Free fatty acids in small extracellular vesicles from wild-type mouse endothelial cells

Wild-type mouse microvascular endothelial cells were grown to confluence, serum-starved and given BSA alone as the control for fatty acid loading. Small extracellular vesicles secreted over 48 hours were isolated. Free fatty acids were measured by HILIC liquid chromatography with Orbitrap mass spectrometry in negative ion mode, with equal vesicle counts loaded per sample.

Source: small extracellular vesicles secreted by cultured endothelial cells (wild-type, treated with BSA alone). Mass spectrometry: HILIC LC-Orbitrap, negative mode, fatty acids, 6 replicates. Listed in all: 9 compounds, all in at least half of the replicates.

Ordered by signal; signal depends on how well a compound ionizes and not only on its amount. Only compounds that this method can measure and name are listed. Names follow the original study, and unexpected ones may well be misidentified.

Metabolite	Detected in
Palmitic acid	6/6
Stearic acid	6/6
Oleic acid	6/6
Myristic acid	6/6
Palmitoleic acid	6/6
Linoleic acid	6/6
Arachidonic acid	6/6
alpha-Linolenic acid	6/6
Docosahexaenoic acid	5/6

The saturated palmitic and stearic acids give by far the strongest signals, with oleic acid a distant third. Polyunsaturated species such as arachidonic and docosahexaenoic acid are minor. Palmitate and stearate are also common background from laboratory plastics, which can inflate their apparent levels.